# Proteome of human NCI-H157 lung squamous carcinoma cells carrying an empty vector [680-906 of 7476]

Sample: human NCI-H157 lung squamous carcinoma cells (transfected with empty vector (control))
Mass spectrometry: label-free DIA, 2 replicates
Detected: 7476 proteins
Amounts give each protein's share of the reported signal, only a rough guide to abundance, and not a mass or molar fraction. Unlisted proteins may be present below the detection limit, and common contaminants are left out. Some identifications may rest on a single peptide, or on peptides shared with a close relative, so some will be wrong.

rank	gene	accession	protein name	abundance (%)
680	RPL36A	P83881	Large ribosomal subunit protein eL42	0.023
681	PSMA3	P25788	Proteasome subunit alpha type-3	0.023
682	PUF60	Q9UHX1	Poly(U)-binding-splicing factor PUF60	0.023
683	ERO1A	Q96HE7	ERO1-like protein alpha	0.023
684	EIF5	P55010	Eukaryotic translation initiation factor 5	0.023
685	SQSTM1	Q13501	Sequestosome-1	0.023
686	DYNC1H1	Q14204	Cytoplasmic dynein 1 heavy chain 1	0.023
687	GNL3	Q9BVP2	Guanine nucleotide-binding protein-like 3	0.023
688	PRKDC	P78527	DNA-dependent protein kinase catalytic subunit	0.023
689	PSMB7	Q99436	Proteasome subunit beta type-7	0.023
690	COPB1	P53618	Coatomer subunit beta	0.023
691	ISG15	P05161	Ubiquitin-like protein ISG15	0.023
692	CSRP1	P21291	Cysteine and glycine-rich protein 1	0.023
693	ATP1B3	P54709	Sodium/potassium-transporting ATPase subunit beta-3	0.023
694	ACOT7	O00154	Cytosolic acyl coenzyme A thioester hydrolase	0.023
695	HARS1	P12081	Histidine--tRNA ligase, cytoplasmic	0.023
696	ACSL3	O95573	Fatty acid CoA ligase Acsl3	0.022
697	PSMD7	P51665	26S proteasome non-ATPase regulatory subunit 7	0.022
698	UBE2L3	P68036	Ubiquitin-conjugating enzyme E2 L3	0.022
699	MAT2B	Q9NZL9	Methionine adenosyltransferase 2 subunit beta	0.022
700	ADSS2	P30520	Adenylosuccinate synthetase isozyme 2	0.022
701	MCM7	P33993	DNA replication licensing factor MCM7	0.022
702	TUBA4A	P68366	Tubulin alpha-4A chain	0.022
703	PSMD6	Q15008	26S proteasome non-ATPase regulatory subunit 6	0.022
704	GDA	Q9Y2T3	Guanine deaminase	0.022
705	RBM39	Q14498	RNA-binding protein 39	0.022
706	TRIP6	Q15654	Thyroid receptor-interacting protein 6	0.022
707	ECI1	P42126	Enoyl-CoA delta isomerase 1, mitochondrial	0.022
708	PPP2CB	P62714	Serine/threonine-protein phosphatase 2A catalytic subunit beta isoform	0.022
709	RSL1D1	O76021	Ribosomal L1 domain-containing protein 1	0.022
710	HMGB2	P26583	High mobility group protein B2	0.022
711	DLST	P36957	Dihydrolipoyllysine-residue succinyltransferase component of 2-oxoglutarate dehydrogenase complex, mitochondrial	0.022
712	STOM	P27105	Stomatin	0.022
713	TMED9	Q9BVK6	Transmembrane emp24 domain-containing protein 9	0.022
714	SNRNP200	O75643	U5 small nuclear ribonucleoprotein 200 kDa helicase	0.022
715	SLIRP	Q9GZT3	SRA stem-loop-interacting RNA-binding protein, mitochondrial	0.022
716	BAZ1A	Q9NRL2	Bromodomain adjacent to zinc finger domain protein 1A	0.022
717	LUC7L2	Q9Y383	Putative RNA-binding protein Luc7-like 2	0.022
718	SUPT16H	Q9Y5B9	FACT complex subunit SPT16	0.022
719	HMGN2	P05204	Non-histone chromosomal protein HMG-17	0.022
720	ALDH7A1	P49419	Alpha-aminoadipic semialdehyde dehydrogenase	0.022
721	ZYX	Q15942	Zyxin	0.022
722	KARS1	Q15046	Lysine--tRNA ligase	0.022
723	RPIA	P49247	Ribose-5-phosphate isomerase	0.022
724	TUBB6	Q9BUF5	Tubulin beta-6 chain	0.022
725	TOP1	P11387	DNA topoisomerase 1	0.022
726	SCCPDH	Q8NBX0	Saccharopine dehydrogenase-like oxidoreductase	0.022
727	LIMA1	Q9UHB6	LIM domain and actin-binding protein 1	0.022
728	MTCH2	Q9Y6C9	Mitochondrial carrier homolog 2	0.022
729	OXCT1	P55809	Succinyl-CoA:3-ketoacid coenzyme A transferase 1, mitochondrial	0.021
730	TFG	Q92734	Protein TFG	0.021
731	G3BP1	Q13283	Ras GTPase-activating protein-binding protein 1	0.021
732	SLC16A1	P53985	Monocarboxylate transporter 1	0.021
733	EIF3I	Q13347	Eukaryotic translation initiation factor 3 subunit I	0.021
734	U2AF2	P26368	Splicing factor U2AF 65 kDa subunit	0.021
735	PAIP1	Q9H074	Polyadenylate-binding protein-interacting protein 1	0.021
736	DDB1	Q16531	DNA damage-binding protein 1	0.021
737	IARS2	Q9NSE4	Isoleucine--tRNA ligase, mitochondrial	0.021
738	POR	P16435	NADPH--cytochrome P450 reductase	0.021
739	AP2B1	P63010	AP-2 complex subunit beta	0.021
740	SRP14	P37108	Signal recognition particle 14 kDa protein	0.021
741	PRDX4	Q13162	Peroxiredoxin-4	0.021
742	PSMD8	P48556	26S proteasome non-ATPase regulatory subunit 8	0.021
743	STOML2	Q9UJZ1	Stomatin-like protein 2, mitochondrial	0.021
744	SCAMP3	O14828	Secretory carrier-associated membrane protein 3	0.021
745	RBM3	P98179	RNA-binding protein 3	0.021
746	EML4	Q9HC35	Echinoderm microtubule-associated protein-like 4	0.021
747	COPE	O14579	Coatomer subunit epsilon	0.021
748	CPSF7	Q8N684	Cleavage and polyadenylation specificity factor subunit 7	0.021
749	SSB	P05455	Lupus La protein	0.021
750	SOD1	P00441	Superoxide dismutase [Cu-Zn]	0.021
751	TMEM33	P57088	Transmembrane protein 33	0.021
752	RHEB	Q15382	GTP-binding protein Rheb	0.021
753	TSN	Q15631	Translin	0.021
754	DTYMK	P23919	Thymidylate kinase	0.021
755	DDX6	P26196	Probable ATP-dependent RNA helicase DDX6	0.021
756	FKBP3	Q00688	Peptidyl-prolyl cis-trans isomerase FKBP3	0.021
757	DDX17	Q92841	Probable ATP-dependent RNA helicase DDX17	0.021
758	RAB14	P61106	Ras-related protein Rab-14	0.02
759	SLC25A24	Q6NUK1	Mitochondrial adenyl nucleotide antiporter SLC25A24	0.02
760	DEK	P35659	Protein DEK	0.02
761	SF3B4	Q15427	Splicing factor 3B subunit 4	0.02
762	MT2A	P02795	Metallothionein-2	0.02
763	SMARCA5	O60264	SWI/SNF-related matrix-associated actin-dependent regulator of chromatin subfamily A member 5	0.02
764	VAT1	Q99536	Synaptic vesicle membrane protein VAT-1 homolog	0.02
765	ANXA11	P50995	Annexin A11	0.02
766	RUVBL1	Q9Y265	RuvB-like 1	0.02
767	TMX1	Q9H3N1	Thioredoxin-related transmembrane protein 1	0.02
768	RPL21	P46778	Large ribosomal subunit protein eL21	0.02
769	MARCKS	P29966	Myristoylated alanine-rich C-kinase substrate	0.02
770	HDAC1	Q13547	Histone deacetylase 1	0.02
771	API5	Q9BZZ5	Apoptosis inhibitor 5	0.02
772	EIF3B	P55884	Eukaryotic translation initiation factor 3 subunit B	0.02
773	TOMM40	O96008	Mitochondrial import receptor subunit TOM40 homolog	0.02
774	PNPT1	Q8TCS8	Polyribonucleotide nucleotidyltransferase 1, mitochondrial	0.02
775	PGLS	O95336	6-phosphogluconolactonase	0.02
776	PTPA	Q15257	Serine/threonine-protein phosphatase 2A activator	0.02
777	PDCD6IP	Q8WUM4	Programmed cell death 6-interacting protein	0.02
778	SLC2A1	P11166	Solute carrier family 2, facilitated glucose transporter member 1	0.02
779	MTHFD1	P11586	C-1-tetrahydrofolate synthase, cytoplasmic	0.02
780	NUP155	O75694	Nuclear pore complex protein Nup155	0.019
781	HADHB	P55084	Trifunctional enzyme subunit beta, mitochondrial	0.019
782	APRT	P07741	Adenine phosphoribosyltransferase	0.019
783	YAP1	P46937	Transcriptional coactivator YAP1	0.019
784	PRPSAP2	O60256	Phosphoribosyl pyrophosphate synthase-associated protein 2	0.019
785	HSD17B12	Q53GQ0	Very-long-chain 3-oxoacyl-CoA reductase	0.019
786	ARPC5L	Q9BPX5	Actin-related protein 2/3 complex subunit 5-like protein	0.019
787	PDAP1	Q13442	28 kDa heat- and acid-stable phosphoprotein	0.019
788	SEC31A	O94979	Protein transport protein Sec31A	0.019
789	GARS1	P41250	Glycine--tRNA ligase	0.019
790	GET3	O43681	ATPase GET3	0.019
791	COX6B1	P14854	Cytochrome c oxidase subunit 6B1	0.019
792	SLC30A1	Q9Y6M5	Proton-coupled zinc antiporter SLC30A1	0.019
793	SPTBN1	Q01082	Spectrin beta chain, non-erythrocytic 1	0.019
794	CPSF6	Q16630	Cleavage and polyadenylation specificity factor subunit 6	0.019
795	FXR1	P51114	RNA-binding protein FXR1	0.019
796	MCM2	P49736	DNA replication licensing factor MCM2	0.019
797	DUT	P33316	Deoxyuridine 5'-triphosphate nucleotidohydrolase, mitochondrial	0.019
798	STRAP	Q9Y3F4	Serine-threonine kinase receptor-associated protein	0.019
799	NUCKS1	Q9H1E3	Nuclear ubiquitous casein and cyclin-dependent kinase substrate 1	0.019
800	RCC1	P18754	Regulator of chromosome condensation	0.019
801	U2SURP	O15042	U2 snRNP-associated SURP motif-containing protein	0.019
802	TLN1	Q9Y490	Talin-1	0.019
803	EIF3M	Q7L2H7	Eukaryotic translation initiation factor 3 subunit M	0.019
804	LBR	Q14739	Delta(14)-sterol reductase LBR	0.019
805	TM9SF2	Q99805	Transmembrane 9 superfamily member 2	0.019
806	SF3B6	Q9Y3B4	Splicing factor 3B subunit 6	0.019
807	ARL8B	Q9NVJ2	ADP-ribosylation factor-like protein 8B	0.019
808	SULT1A3	P0DMM9	Sulfotransferase 1A3	0.019
809	LTA4H	P09960	Leukotriene A-4 hydrolase	0.019
810	PRKAG1	P54619	5'-AMP-activated protein kinase subunit gamma-1	0.019
811	PDCD6	O75340	Programmed cell death protein 6	0.019
812	RAB10	P61026	Ras-related protein Rab-10	0.018
813	PPIH	O43447	Peptidyl-prolyl cis-trans isomerase H	0.018
814	DLAT	P10515	Dihydrolipoyllysine-residue acetyltransferase component of pyruvate dehydrogenase complex, mitochondrial	0.018
815	CAD	P27708	Multifunctional protein CAD	0.018
816	SMC2	O95347	Structural maintenance of chromosomes protein 2	0.018
817	GSS	P48637	Glutathione synthetase	0.018
818	PFDN1	O60925	Prefoldin subunit 1	0.018
819	OGDH	Q02218	2-oxoglutarate dehydrogenase complex component E1	0.018
820	ANXA7	P20073	Annexin A7	0.018
821	GRSF1	Q12849	G-rich sequence factor 1	0.018
822	NSFL1C	Q9UNZ2	NSFL1 cofactor p47	0.018
823	RTCB	Q9Y3I0	RNA-splicing ligase RtcB homolog	0.018
824	PSAP	P07602	Prosaposin	0.018
825	NRAS	P01111	GTPase NRas	0.018
826	DDX1	Q92499	ATP-dependent RNA helicase DDX1	0.018
827	MYOF	Q9NZM1	Myoferlin	0.018
828	CPNE1	Q99829	Copine-1	0.018
829	FTH1	P02794	Ferritin heavy chain	0.018
830	FKBP5	Q13451	Peptidyl-prolyl cis-trans isomerase FKBP5	0.018
831	APMAP	Q9HDC9	Adipocyte plasma membrane-associated protein	0.018
832	ACTL6A	O96019	Actin-like protein 6A	0.018
833	DNAJA2	O60884	DnaJ homolog subfamily A member 2	0.018
834	UMPS	P11172	Uridine 5'-monophosphate synthase	0.018
835	CDK2	P24941	Cyclin-dependent kinase 2	0.018
836	PMPCB	O75439	Mitochondrial-processing peptidase subunit beta	0.018
837	ARL1	P40616	ADP-ribosylation factor-like protein 1	0.018
838	DSP	P15924	Desmoplakin	0.018
839	SYNGR2	O43760	Synaptogyrin-2	0.018
840	EIF3L	Q9Y262	Eukaryotic translation initiation factor 3 subunit L	0.018
841	PAPSS2	O95340	Bifunctional 3'-phosphoadenosine 5'-phosphosulfate synthase 2	0.018
842	BLVRA	P53004	Biliverdin reductase A	0.018
843	RBM47	A0AV96	RNA-binding protein 47	0.018
844	RAC1	P63000	Ras-related C3 botulinum toxin substrate 1	0.018
845	NARS1	O43776	Asparagine--tRNA ligase, cytoplasmic	0.018
846	ACADVL	P49748	Very long-chain specific acyl-CoA dehydrogenase, mitochondrial	0.017
847	RRM2	P31350	Ribonucleoside-diphosphate reductase subunit M2	0.017
848	RAB2A	P61019	Ras-related protein Rab-2A	0.017
849	PSMB6	P28072	Proteasome subunit beta type-6	0.017
850	PSMB2	P49721	Proteasome subunit beta type-2	0.017
851	KYNU	Q16719	Kynureninase	0.017
852	NDUFS3	O75489	NADH dehydrogenase [ubiquinone] iron-sulfur protein 3, mitochondrial	0.017
853	UCK2	Q9BZX2	Uridine-cytidine kinase 2	0.017
854	HPRT1	P00492	Hypoxanthine-guanine phosphoribosyltransferase	0.017
855	CCDC124	Q96CT7	Coiled-coil domain-containing protein 124	0.017
856	PSMD4	P55036	26S proteasome non-ATPase regulatory subunit 4	0.017
857	ABRACL	Q9P1F3	Costars family protein ABRACL	0.017
858	TIAL1	Q01085	Nucleolysin TIAR	0.017
859	PFDN2	Q9UHV9	Prefoldin subunit 2	0.017
860	PRPF8	Q6P2Q9	Pre-mRNA-processing-splicing factor 8	0.017
861	ATP5MF	P56134	ATP synthase F(0) complex subunit f, mitochondrial	0.017
862	CCDC6	Q16204	Coiled-coil domain-containing protein 6	0.017
863	PGM1	P36871	Phosphoglucomutase-1	0.017
864	ADAR	P55265	Double-stranded RNA-specific adenosine deaminase	0.017
865	EMD	P50402	Emerin	0.017
866	THRAP3	Q9Y2W1	Thyroid hormone receptor-associated protein 3	0.017
867	SNX3	O60493	Sorting nexin-3	0.017
868	HPCAL1	P37235	Hippocalcin-like protein 1	0.017
869	USP5	P45974	Ubiquitin carboxyl-terminal hydrolase 5	0.017
870	ATAD3A	Q9NVI7	ATPase family AAA domain-containing protein 3A	0.017
871	PCMT1	P22061	Protein-L-isoaspartate(D-aspartate) O-methyltransferase	0.017
872	MAGED2	Q9UNF1	Melanoma-associated antigen D2	0.017
873	SNRPF	P62306	Small nuclear ribonucleoprotein F	0.017
874	ACIN1	Q9UKV3	Apoptotic chromatin condensation inducer in the nucleus	0.017
875	SCARB1	Q8WTV0	Scavenger receptor class B member 1	0.017
876	CDC42	P60953	Cell division control protein 42 homolog	0.017
877	IMUP	Q9GZP8	Immortalization up-regulated protein	0.016
878	STT3A	P46977	Dolichyl-diphosphooligosaccharide--protein glycosyltransferase subunit STT3A	0.016
879	SEC13	P55735	Protein SEC13 homolog	0.016
880	NHERF1	O14745	Na(+)/H(+) exchange regulatory cofactor NHE-RF1	0.016
881	FAM162A	Q96A26	Protein FAM162A	0.016
882	MTPN	P58546	Myotrophin	0.016
883	PSMD2	Q13200	26S proteasome non-ATPase regulatory subunit 2	0.016
884	NSF	P46459	Vesicle-fusing ATPase	0.016
885	PGM2	Q96G03	Phosphopentomutase	0.016
886	QARS1	P47897	Glutamine--tRNA ligase	0.016
887	BIN1	O00499	Myc box-dependent-interacting protein 1	0.016
888	UPF1	Q92900	Regulator of nonsense transcripts 1	0.016
889	CYC1	P08574	Cytochrome c1, heme protein, mitochondrial	0.016
890	TXNDC5	Q8NBS9	Thioredoxin domain-containing protein 5	0.016
891	UQCRB	P14927	Cytochrome b-c1 complex subunit 7	0.016
892	RBM14	Q96PK6	RNA-binding protein 14	0.016
893	SEC11A	P67812	Signal peptidase complex catalytic subunit SEC11A	0.016
894	PSMA2	P25787	Proteasome subunit alpha type-2	0.016
895	DNAJB1	P25685	DnaJ homolog subfamily B member 1	0.016
896	CACYBP	Q9HB71	Calcyclin-binding protein	0.016
897	DDX46	Q7L014	Probable ATP-dependent RNA helicase DDX46	0.016
898	GALNT2	Q10471	Polypeptide N-acetylgalactosaminyltransferase 2	0.016
899	ALDH18A1	P54886	Delta-1-pyrroline-5-carboxylate synthase	0.016
900	CCT6B	Q92526	T-complex protein 1 subunit zeta-2	0.016
901	MYG1	Q9HB07	MYG1 exonuclease	0.016
902	VTA1	Q9NP79	Vacuolar protein sorting-associated protein VTA1 homolog	0.016
903	TARDBP	Q13148	TAR DNA-binding protein 43	0.016
904	RALB	P11234	Ras-related protein Ral-B	0.016
905	PPP1CC	P36873	Serine/threonine-protein phosphatase PP1-gamma catalytic subunit	0.016
906	SCP2	P22307	Sterol carrier protein 2	0.016